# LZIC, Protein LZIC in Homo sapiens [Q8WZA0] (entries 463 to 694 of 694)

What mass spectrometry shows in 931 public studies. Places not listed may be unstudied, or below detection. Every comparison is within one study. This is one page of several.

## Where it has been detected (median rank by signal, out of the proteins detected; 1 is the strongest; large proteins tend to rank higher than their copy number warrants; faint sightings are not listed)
- SK-N-SH cells (Homo sapiens with Japanese encephalitis virus); rank 2200 of 3200 (1 study)
- TEX cells; rank 3200 of 6800 (1 study)
- BxPC-3 cells; rank 2300 of 3400 (2 studies, 2200 to 2300)
- MEL202 R625G-DEG cells; rank 3500 of 7900 (1 study)
- MD55A3 cells; rank 3400 of 7700 (1 study)
- MKL-1 cells (Homo sapiens with Merkel cell polyomavirus); rank 2500 of 3900 (1 study)
- HT-1080 cells; rank 3200 of 6600 (4 studies, 2300 to 5200)
- cholangiocytes; rank 3400 of 7500 (1 study)
- dental pulp stem cells; rank 2600 of 4400 (1 study)
- NCI-H1568 cells; rank 3300 of 7200 (1 study)
- mesangial cells; rank 3300 of 6800 (1 study)
- peripheral blood leukemia cells; rank 3000 of 5600 (3 studies, 2700 to 3700)
- granulosa cells; rank 3000 of 5700 (1 study)
- sensorimotor cortex; rank 2200 of 3200 (1 study)
- SK-N-SH cells (Homo sapiens with West Nile virus); rank 2200 of 3200 (1 study)
- embryoid bodies; rank 3400 of 7200 (1 study)
- prostate cancer organoids; rank 3400 of 7100 (1 study)
- liver sinusoidal endothelial cells; rank 3300 of 6800 (1 study)
- Ishikawa cells; rank 3300 of 6800 (1 study)
- OCI-AML5 cells; rank 3100 of 5900 (1 study)
- AGS cells; rank 2900 of 5300 (3 studies, 2600 to 3200)
- Burkitt lymphoma tumor; rank 2800 of 4900 (1 study)
- mammary xenograft tumor (Homo sapiens with Mus musculus); rank 3600 of 8100 (1 study)
- NT2-D1 cells; rank 2800 of 5000 (1 study)
- ChiPS4 cells; rank 2500 of 3900 (1 study)
- 1BR3-hTERT cells; rank 3500 of 7400 (1 study)
- thyroid gland; rank 2600 of 4100 (2 studies, 2500 to 2600)
- PLB-985 cells; rank 3100 of 5900 (1 study)
- KCNR cells; rank 3800 of 8700 (1 study)
- LUHMES cells; rank 2800 of 4700 (2 studies, 1900 to 3600)
- meibomian gland carcinoma cells; rank 2500 of 3800 (1 study)
- A431/CCKBR cells; rank 2400 of 3500 (1 study)
- hepatocyte spheroids; rank 2500 of 3700 (1 study)
- urothelial cells; rank 3600 of 7500 (1 study)
- OE33 cells; rank 2800 of 4600 (2 studies, 2300 to 3200)
- Hs 578T cells; rank 3100 of 5600 (2 studies, 2400 to 3800)
- glioma stem cells; rank 3800 of 8500 (2 studies, 3200 to 4300)
- THP-1 macrophages (Homo sapiens with Vaccinia virus); rank 3500 of 7200 (1 study)
- CHME3 cells; rank 2500 of 3800 (1 study)
- pancreatic stroma; rank 3000 of 5300 (1 study)
- LP-1 cells; rank 3700 of 8100 (1 study)
- neuroblastoma cells; rank 2600 of 3800 (1 study)
- Caco-2 cells (Homo sapiens with Severe acute respiratory syndrome coronavirus 2); rank 3000 of 5100 (4 studies, 2000 to 3000)
- urothelial cells (Homo sapiens with BK polyomavirus); rank 3600 of 7500 (1 study)
- pelvis bone marrow; rank 3100 of 5500 (1 study)
- 451Lu cells; rank 2600 of 4000 (1 study)
- MDA-MB-468 cells; rank 3400 of 6700 (3 studies, 2900 to 3500)
- exocrine pancreas parenchyma; rank 3200 of 5900 (1 study)
- nasal mucosa; rank 2700 of 4000 (1 study)
- tonsil; rank 3000 of 5000 (1 study)
- SU.86.86 cells; rank 3800 of 7900 (1 study)
- cardiac fibroblasts; rank 2700 of 3900 (1 study)
- Hep3B2.1-7 cells; rank 3500 of 6600 (1 study)
- fibroblasts (Homo sapiens with Human betaherpesvirus 5); rank 3600 of 6900 (1 study)
- SW1990 cells; rank 3600 of 7000 (1 study)
- ME-1 cells; rank 3300 of 5800 (1 study)
- gingival fibroblasts (Homo sapiens with Human alphaherpesvirus 1); rank 3100 of 5200 (1 study)
- iPSC-derived cardiomyocyte differentiation culture; rank 2900 of 4400 (1 study)
- CD34+ bone marrow cells; rank 2800 of 4100 (1 study)
- HBEC3-KT cells; rank 3000 of 4600 (1 study)
- SK-N-BE(2) cells; rank 3500 of 6600 (2 studies, 2500 to 4500)
- Flp-In 293 cells; rank 3800 of 7700 (1 study)
- PSN1 cells; rank 4100 of 8900 (1 study)
- EOL-1 cells; rank 3400 of 5900 (1 study)
- SiHa cells (Homo sapiens with Human papillomavirus type 16); rank 2700 of 3900 (1 study)
- OECM-1 cells; rank 3600 of 6700 (1 study)
- induced pluripotent stem cells; rank 3900 of 7800 (9 studies, middle half 3300 to 4200)
- BE(2)-C cells; rank 3300 of 5400 (2 studies, 2400 to 4100)
- endothelial cells; rank 2900 of 4300 (1 study)
- transplanted colon organoids; rank 3100 of 4700 (1 study)
- HEL cells; rank 3300 of 5500 (1 study)
- MCF7 and T47D cells; rank 3900 of 7400 (1 study)
- oral squamous cell carcinoma; rank 3000 of 4600 (1 study)
- TIG-3 cells; rank 3700 of 6700 (1 study)
- valve interstitial cells; rank 3900 of 7600 (1 study)
- renal proximal tubular epithelial cells (Homo sapiens with BK polyomavirus); rank 3900 of 7500 (1 study)
- low-grade serous ovarian carcinoma cell lines; rank 3400 of 5500 (1 study)
- aortic smooth muscle cells; rank 3300 of 5300 (1 study)
- Flp-In T-REx 293 cells; rank 4200 of 8300 (1 study)
- SKM-1 cells; rank 3500 of 6000 (1 study)
- AsPC-1 cells; rank 3300 of 5300 (2 studies, 2300 to 4400)
- LS1034 cells; rank 4100 of 7900 (1 study)
- Mast97 cells; rank 4300 of 8700 (1 study)
- A549-ACE2 cells (Homo sapiens with Severe acute respiratory syndrome coronavirus 2); rank 3500 of 5700 (3 studies, 2600 to 3600)
- A549-ACE2 cells (Homo sapiens with Severe acute respiratory syndrome-related coronavirus); rank 3500 of 5700 (1 study)
- KM12 cells; rank 3800 of 6700 (1 study)
- renal proximal tubular epithelial cells; rank 4000 of 7500 (1 study)
- dermal lymphatic endothelial cells; rank 3200 of 4600 (1 study)
- ERα-CALUX cells; rank 3200 of 4700 (1 study)
- osteosarcoma cells; rank 4000 of 7100 (1 study)
- KURAMOCHI cells; rank 3400 of 5100 (1 study)
- OV81.2 cells; rank 4000 of 7200 (1 study)
- LS174T cells; rank 3300 of 4700 (2 studies, 2400 to 4100)
- HCCLM3 cells; rank 3700 of 5800 (1 study)
- esophagus; rank 3700 of 5800 (3 studies, 1700 to 4000)
- peripheral blood AML blasts; rank 3600 of 5500 (1 study)
- sperm; rank 4000 of 6800 (2 studies, 3300 to 4700)
- A549-ACE2 cells; rank 3700 of 5700 (3 studies, 2500 to 3800)
- MAST109 cells; rank 4600 of 8700 (1 study)
- pluripotent stem cells; rank 3700 of 5600 (1 study)
- SD-1 cells; rank 3700 of 5700 (1 study)
- tumor; rank 3900 of 6200 (1 study)
- bone marrow plasma cells; rank 3800 of 5900 (1 study)
- hepatic stellate cells; rank 4000 of 6400 (1 study)
- RCC4 cells; rank 4000 of 6300 (1 study)
- giant cell tumor of bone cells; rank 4200 of 7000 (1 study)
- DKFZ-BT40 cells; rank 3800 of 5600 (1 study)
- OCI-AML2 cells; rank 4000 of 6100 (1 study)
- ML-2 cells; rank 3900 of 5800 (1 study)
- NCI-H660 cells; rank 5000 of 9500 (1 study)
- K029A cells; rank 4300 of 6600 (1 study)
- iPSC-derived cardiac cells; rank 4400 of 6800 (1 study)
- metastatic pancreatic ductal adenocarcinoma tumor; rank 4500 of 7000 (1 study)
- osteoblasts; rank 4600 of 7100 (1 study)
- thoracic aorta; rank 4600 of 6800 (1 study)
- bone marrow mesenchymal stem cells; rank 4700 of 7100 (1 study)
- A-498 cells; rank 5000 of 7400 (1 study)
- BT-20 cells; rank 5600 of 8100 (1 study)

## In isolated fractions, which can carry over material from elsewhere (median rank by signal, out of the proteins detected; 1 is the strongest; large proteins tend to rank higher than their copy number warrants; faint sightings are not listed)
- hippocampus, lysis buffer extract; rank 600 of 4300 (1 study)
- MDA-MB-231 cells, cytosol; rank 610 of 4200 (1 study)
- hippocampus, RIPA buffer extract; rank 670 of 4200 (1 study)
- retina, lysis buffer extract; rank 770 of 4400 (1 study)
- 3D bone model, culture medium; rank 600 of 2300 (1 study)
- PANC-1 cells, culture medium; rank 810 of 2800 (1 study)
- fibroblasts, cytosol; rank 1200 of 6100 (1 study)
- fibroblasts, cytosol (Homo sapiens with Murine respirovirus); rank 1300 of 5900 (1 study)
- IMR-90 cells, soluble fraction; rank 1600 of 7100 (1 study)
- HEK293F cells, cytoplasm; rank 1500 of 5700 (1 study)
- engineered vascular tissue, soluble extract; rank 1800 of 8100 (1 study)
- NGP cells, plasma membrane; rank 1600 of 5500 (1 study)

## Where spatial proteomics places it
- cytosol; U2OS cells, Flp-In 293 cells, HEK293 cells, SGBS adipocytes, SGBS preadipocytes, iNeurons, CFBE41o- cells, A549 cells

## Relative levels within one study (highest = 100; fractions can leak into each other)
- haematopoietic and lymphoid cancer cell lines 100, stomach cancer cell lines 58, bone cancer cell lines 54, skin cancer cell lines 50, down to biliary tract cancer cell lines 19
- HCC70 cells 100, MCF7 cells 81, BT-549 cells 77, HCC1187 cells 75, down to SK-BR-3 cells 54
- MDA-MB-157 cells 100, T47D cells 74, CAL-51 cells 72, SUM149PT cells 63, down to BT-20 cells 41
- foreskin fibroblasts 100, embryoid bodies 47, induced pluripotent stem cells 30
- RKO cells 100, HT-29 cells 71, induced pluripotent stem cells 49
- SET-2 cells 100, KG-1a cells 89, HEL92.1.7 cells 89, Mono-Mac-6 cells 82, down to OCI-AML2 cells 26
- COR-L24 cells 100, TT cells 56, KYSE-270 cells 41, SU.86.86 cells 38
- K562 cells 100, BLM cells 87, LPS141 cells 65, SK-MEL-2 cells 49, down to SK-MEL-147 cells 28
- PANC-1 cells 100, MIA PaCa-2 cells 99, HPAC cells 98, SW1990 cells 69, down to AsPC-1 cells 41
- fractions of neural stem cells: cytosol 100, whole 93, nucleus 25
- MOLM-16 cells 100, K562 cells 79, NOMO-1 cells 39

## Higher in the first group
- human BT-549 breast cancer cells vs human MCF-10A breast epithelial cells | BT-549 triple-negative breast cancer cells vs non-tumorigenic MCF-10A cells | 2.1x (n=9)
- engineered cardiac microtissues from human embryonic stem cell-derived cardiomyocytes and fibroblasts | hESC-macrophage engraftment vs no macrophages, day 3 | 1.5x (n=7)
- engineered cardiac microtissues from human embryonic stem cell-derived cardiomyocytes and fibroblasts | hESC-macrophage engraftment vs no macrophages, day 14 | 1.6x (n=9)
- human cerebral organoids derived from stem cells | day 70 vs day 0 of differentiation | 2x (n=4)
- human cerebral organoids derived from stem cells | day 120 vs day 0 of differentiation | 2x (n=4)
- cerebrospinal fluid from human patients | subarachnoid hemorrhage vs control | 2.2x (n=4)
- differentiated epithelial cells of human colon organoids grown in vitro vs stem cells of human colon organoids grown in vitro | differentiated cells vs stem cells | 1.5x (n=3)
- 10-week cortical organoids differentiated from human induced pluripotent stem cells vs human induced pluripotent stem cells (UCLiOO017-A-1 line) | cortical organoids (IDMA medium) vs undifferentiated iPSCs | 5.5x (n=3)
- 10-week cortical organoids differentiated from human induced pluripotent stem cells vs human induced pluripotent stem cells (UCLiOO017-A-1 line) | cortical organoids (BrainPhys medium) vs undifferentiated iPSCs | 2.8x (n=3)
- cultured human cells | Toxoplasma gondii infection vs uninfected | 2x (n=6)
- cultured human cells | FBL knockdown vs scrambled control, 96 h | 1.7x (n=3)
- embryoid bodies differentiated from human hi12 iPSCs vs human hi12 induced pluripotent stem cells | embryoid bodies vs iPSCs | 1.5x (n=3)
- embryoid bodies differentiated from human H9 embryonic stem cells vs human H9 embryonic stem cells | embryoid body differentiation vs undifferentiated stem cells | 1.5x (n=3)
- embryoid bodies differentiated from human HS980 embryonic stem cells vs human HS980 embryonic stem cells | embryoid body differentiation vs undifferentiated stem cells | 1.3x (n=3)
- human FreeStyle 293-F (HEK293) suspension cells | AAV5 triple transfection (72 h) vs mock transfection | 1.7x (n=3)
- human HEK-293 cells with a doxycycline-inducible GFP-TDP-43 wild type transgene | doxycycline induction of GFP-TDP-43 wild type vs uninduced | 1.6x (n=4)
- human HEK293T cells | chronic heat stress 39 °C for 4 days vs 37 °C, Hsp90α knockout | 1.6x (n=3)
- human HEK293T cells | chronic heat stress 39 °C for 1 day vs 37 °C, Hsp90β knockout | 1.5x (n=3)
- human HEK293T cells | chronic heat stress 39 °C for 4 days vs 37 °C, Hsp90β knockout | 1.6x (n=3)
- immature hepatocytes (day 16 of differentiation) derived from human embryonic stem cells | HNF4A DNA-binding domain deletion vs wild type, at day 16 | 1.6x (n=4)
- human Huh7 hepatoma cells | SARS-CoV infection (48 h) vs mock | 1.5x (n=3)
- H9 human embryonic stem cells differentiating into induced neurons by NGN2 induction | day 4 vs day 0 of neuronal differentiation | 1.5x (n=2)
- H9 human embryonic stem cells differentiating into induced neurons by NGN2 induction | day 6 vs day 0 of neuronal differentiation | 1.8x (n=2)
- H9 human embryonic stem cells differentiating into induced neurons by NGN2 induction | day 8 vs day 0 of neuronal differentiation | 2x (n=2)
- H9 human embryonic stem cells differentiating into induced neurons by NGN2 induction | day 10 vs day 0 of neuronal differentiation | 2.1x (n=2)
- H9 human embryonic stem cells differentiating into induced neurons by NGN2 induction | day 12 vs day 0 of neuronal differentiation | 2.4x (n=2)
- human iPSC-derived cells carrying doxycycline-inducible NGN2, cultured feeder-free | day 7 of neuronal induction vs undifferentiated iPSCs | 1.7x (n=3)
- human iPSC-derived cells carrying doxycycline-inducible NGN2, cultured feeder-free | day 14 of neuronal induction vs undifferentiated iPSCs | 1.5x (n=3)
- human iPSC-derived cardiomyocytes | day 60 vs day 5 of maturation, cTnC D65A mutant | 1.8x (n=3)
- human iPSC-derived endothelial cells vs human induced pluripotent stem cells | iPSC-derived endothelial cells (day 21) vs undifferentiated iPSCs | 5x (n=3)
- human induced pluripotent stem cells differentiated into keratinocytes in culture | day 17 of differentiation vs day 0 | 1.8x (n=5)
- human KOLF2.1J iPSCs differentiated into neurons in culture | day 3 of neuronal differentiation vs undifferentiated iPSCs | 1.8x (n=5)
- human KOLF2.1J iPSCs differentiated into neurons in culture | day 7 of neuronal differentiation vs undifferentiated iPSCs | 1.8x (n=5)
- human LUHMES cells differentiated towards neurons in culture | day 15 of differentiation vs day 0, wild type | 2.1x (n=3)
- serum-free culture medium of human MDA-MB-231 breast cancer cells | palbociclib (7 days) vs DMSO | 1.3x (n=3)
- neural progenitor cells differentiated from human induced pluripotent stem cells vs human induced pluripotent stem cells | neural progenitor cells vs pluripotent stem cells | 3.3x (n=6)
- human PaTu-8902 pancreatic cancer cells | 5 uM brequinar (7 days) vs DMSO | 1.5x (n=3)
- human RD embryonal rhabdomyosarcoma cells | STAU1 knockdown vs control | 2.7x (n=3)
- human ReNcell neural stem cells differentiated into neurons | day 8 vs day 0 of neuronal induction, 2D culture | 1.8x (n=2)
- human ReNcell neural stem cells differentiated into neurons | day 18 vs day 0 of neuronal induction, 2D culture | 1.6x (n=2)
- in vitro differentiated human SGBS adipocytes | 10 µM TBBPA vs DMSO (8 days) | 1.6x (n=4)
- in vitro differentiated human SGBS adipocytes | 10 µM TBBPS vs DMSO (8 days) | 2.1x (n=4)
- human SH-SY5Y neuroblastoma cells | differentiated vs undifferentiated, wild type | 1.5x (n=3)
- human pluripotent stem cells differentiating into cerebral organoids | 4 days vs 0 min of differentiation | 1.4x (n=4)
- human pluripotent stem cells differentiating into cerebral organoids | 8 days vs 0 min of differentiation | 2x (n=4)
- post-mortem middle temporal lobe grey matter from human donors | early-onset Alzheimer's disease vs age-matched cognitively unimpaired younger controls | 2.1x (n=11)
- human U-2 OS osteosarcoma cells | CPSF6 knockdown vs non-silencing control, both at 37 °C | 1.5x (n=4)
- human U-2 OS osteosarcoma cells | CPSF6 knockdown vs non-silencing control, both at 32 °C | 1.5x (n=4)
- tissue-engineered human veins | reconditioning with whole blood vs decellularized | 1.4x (n=15)

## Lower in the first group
- primary B cells isolated from human peripheral blood and cultured | EBV infection (2 days) vs uninfected | 1.3x (n=3)
- primary B cells isolated from human peripheral blood and cultured | EBV infection (4 days) vs uninfected | 1.9x (n=3)
- primary B cells isolated from human peripheral blood and cultured | EBV infection (7 days) vs uninfected | 1.9x (n=3)
- primary B cells isolated from human peripheral blood and cultured | EBV infection (14 days) vs uninfected | 2x (n=3)
- primary B cells isolated from human peripheral blood and cultured | EBV infection (28 days) vs uninfected | 2.1x (n=3)
- human CHLA-25 Ewing sarcoma cells with doxycycline-inducible EWSR1-ERG shRNA | doxycycline-induced EWSR1-ERG knockdown vs untreated | 2.3x (n=3)
- pan-cytokeratin-positive keratinocytes laser-microdissected from FFPE skin biopsies of people | toxic epidermal necrolysis vs healthy skin | 1.5x (n=5)
- human HEK293T cells | MG132 vs DMSO in cysteine-free medium | 1.8x (n=4)
- 3D spheroids of primary human hepatocytes | serum-free substitute vs fetal bovine serum at seeding, 2 weeks culture | quantified only in FBS week 2 (n=4)
- human HFF-1 foreskin fibroblasts | HCMV infection (72 h) vs mock, in wild-type cells | 1.6x (n=4)
- human HFFF-TERT fibroblasts | MG132 (from 2 h after infection) vs no MG132, in vaccinia virus infection at 12 h | 1.4x (n=3)
- human HT-1080 fibrosarcoma cells | miR-940 overexpression vs control pre-miR transfection | 1.7x (n=4)
- human induced pluripotent stem cells 201B7 vs human dermal fibroblasts HDF1388 in culture | iPSC 201B7 vs parental dermal fibroblasts | 1.9x (n=3)
- infrarenal abdominal aorta tissue from human adults | aneurysm tissue without thrombus vs control aorta | 3.2x (n=5)
- human Ff-I01 iPSCs differentiated into hepatocyte-like cells in 2D culture | day 7 of differentiation vs day 0 iPSCs | 1.4x (n=3)
- human Ff-I01 iPSCs differentiated into hepatocyte-like cells in 2D culture | day 11 of differentiation vs day 0 iPSCs | 1.4x (n=3)
- human Ff-I01 iPSCs differentiated into hepatocyte-like cells in 2D culture | day 13 of differentiation vs day 0 iPSCs | 1.5x (n=3)
- human Ff-I01 iPSCs differentiated into hepatocyte-like cells in 2D culture | day 17 of differentiation vs day 0 iPSCs | 1.9x (n=2)
- human RPE1 cells arrested in G1 with palbociclib | palbociclib alone (enlarged) vs palbociclib plus Torin1 for 6 days | 1.3x (n=3)
- full-thickness skin biopsies from leg wounds of healthy older adults | 7 days after wounding vs 1 day after wounding | 1.7x (n=14)
- human WaGa Merkel cell carcinoma cells | TA shRNA knockdown vs wild type (10 days) | 1.8x (n=3)

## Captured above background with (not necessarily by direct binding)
- streptavidin pull-downs from human HEK293 cells | EHMT2-BirA*Flag pull-down vs BirA*Flag alone | 3.4x (n=3)
- streptavidin pull-downs of biotinylated proteins from human HEK293 DPP9 knockout Flp-In T-REx cells | HA-miniTurboID-DPP9 S730A pull-down vs cells without bait, both with thapsigargin | 5.7x (n=2)
- streptavidin pull-downs from human U2OS cell lines stably expressing TurboID constructs | TurboID-PML wild type vs TurboID alone | quantified only in PML WT (n=3)

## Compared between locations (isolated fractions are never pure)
- guanidine-HCl extracts of thoracic aortic aneurysm tissue from patients | anion exchange late peak vs early peak | quantified only in AEX early peak (n=3)
- Homo sapiens CD4+ T cells | nucleus vs cytosol, resting cells | 4.7x lower (n=3)
- Homo sapiens CD4+ T cells | membrane/organelle fraction vs cytosol, resting cells | 3.3x lower (n=3)
- Homo sapiens | fibroblasts vs iPSCs | 3.4x higher (n=3)
- Homo sapiens | foreskin fibroblasts vs H9 embryonic stem cells | 1.5x higher (n=3)
- Homo sapiens | foreskin fibroblasts vs HS980 embryonic stem cells | 1.3x higher (n=3)
- Homo sapiens HEK293F cells | nuclear fraction vs cytoplasmic fraction | 3.6x lower (n=4)
- Homo sapiens | HT-29 cells vs iPSCs | 1.5x higher (n=3)
- Homo sapiens iPSC-derived cortical neurons | neurites vs somata, wild-type ZNF804A | 2.8x higher (n=5)
- human neural stem cells | nucleus vs whole cell input | 3.1x lower (n=4)
- human neural stem cells | nucleus vs cytosol | 3.7x lower (n=4)
- Homo sapiens | hSYN1::dTomato+ neurons vs SOX2::EGFP+ progenitors at day 60 | 1.3x higher (n=3)
- Homo sapiens | stroma vs tumor epithelium | 1.6x higher (n=15)
- Homo sapiens | RKO cells vs iPSCs | 2.1x higher (n=3)
- Homo sapiens | skull vs pelvis | 1.6x higher (n=15)

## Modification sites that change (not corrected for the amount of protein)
- S173 phosphorylation (Q8WZA0): human PANC-1 pancreatic carcinoma cells | vvDD-IL2 vaccinia virus infection vs mock | 3.2x higher (n=4)
- S182 phosphorylation (Q8WZA0): human cardiac myocytes (HCM) in culture | 10% serum (10 min) vs untreated | 2.7x lower (n=4)